# DCTN1 Dynactin subunit 1 in Sus scrofa

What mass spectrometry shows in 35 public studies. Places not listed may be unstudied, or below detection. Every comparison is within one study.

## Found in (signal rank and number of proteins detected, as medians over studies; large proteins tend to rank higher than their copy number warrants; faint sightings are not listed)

  endometrium — #180 of 5100 (1 study)
  cerebral cortex — #280 of 4600 (1 study)
  caudate nucleus — #340 of 5100 (1 study)
  artery — #240 of 2100 (1 study)
  left ventricle — #420 of 5000 (1 study)
  anterior pituitary cells — #500 of 6400 (1 study)
  pituitary gland — #500 of 6400 (1 study)
  right ventricle — #470 of 5000 (1 study)
  adenohypophysis — #340 of 2600 (1 study)
  left atrium — #510 of 5200 (1 study)
  right atrium — #520 of 5200 (1 study)
  lung lower lobe — #490 of 3200 (1 study)
  lung upper lobe — #490 of 2900 (1 study)
  monocyte-derived macrophages — #120 of 170 (1 study)
  stomach fundus — #590 of 2400 (1 study)
  sperm — #480 of 1300 (1 study)
  breast — #630 of 2200 (1 study)
  pancreas — #1200 of 6500 (2 studies, 1000 to 1300)
  airway leukocytes — #720 of 2400 (1 study)
  skeletal muscle — #820 of 3000 (1 study)
  longissimus dorsi muscle — #1100 of 5100 (1 study)
  kidney — #880 of 3300 (1 study)
  peripheral blood mononuclear cells — #840 of 2800 (1 study)
  lung — #1000 of 4200 (2 studies, 460 to 1600)
  granulosa cells — #990 of 3700 (2 studies, 340 to 1600)
  WSL cells — #950 of 3300 (2 studies, 540 to 1400)
  heart left ventricle — #810 of 2400 (2 studies, 740 to 870)
  lung — #930 of 2800 (2 studies, 640 to 1200)
  cecum — #1100 of 3500 (1 study)
  jejunum — #650 of 1300 (1 study)
  muscle satellite cells — #1000 of 2700 (1 study)
  pancreatic ductal organoids — #1800 of 8300 (1 study)
  IPEC-J2 cells — #930 of 2000 (1 study)
  jejunum (Sus scrofa domesticus with Porcine epidemic diarrhea virus) — #730 of 1300 (1 study)
  stomach pylorus — #1100 of 3000 (1 study)
  IPEC-J2 cells (Sus scrofa with Salmonella enterica) — #970 of 2100 (1 study)
  duodenum — #1300 of 3500 (1 study)
  ileum — #1300 of 3300 (1 study)
  jejunum — #1300 of 3500 (1 study)
  oocytes — #980 of 1700 (1 study)
  fermented sausage (Sus scrofa with Lactococcus lactis) — #1100 of 1900 (1 study)
  liver — #2100 of 5600 (1 study)
  distal colon — #1600 of 3200 (1 study)
  proximal colon — #2100 of 3500 (1 study)

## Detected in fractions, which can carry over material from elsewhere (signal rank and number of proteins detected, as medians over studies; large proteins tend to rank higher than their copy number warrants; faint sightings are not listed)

  artery, decellularized extracellular matrix — #340 of 2400 (1 study)

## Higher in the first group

  longissimus dorsi muscle of large-body Lijiang pigs; 6 months vs 0 months old, large-body Lijiang pigs: 1.6× (n=3)

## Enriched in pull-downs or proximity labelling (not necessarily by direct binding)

  GFP-trap pull-downs from wild boar lung WSL cells stably expressing GFP or CP204L-GFP; CP204L-GFP pull-down vs GFP alone, both infected with ASFV: 3.4× (n=4)
  anti-GFP pull-downs from porcine WSL lung-derived cells expressing VPS39-GFP vs anti-GFP pull-downs from porcine WSL lung-derived cells expressing GFP; VPS39-GFP pull-down vs GFP alone, uninfected: quantified only in VPS39 mock (n=3)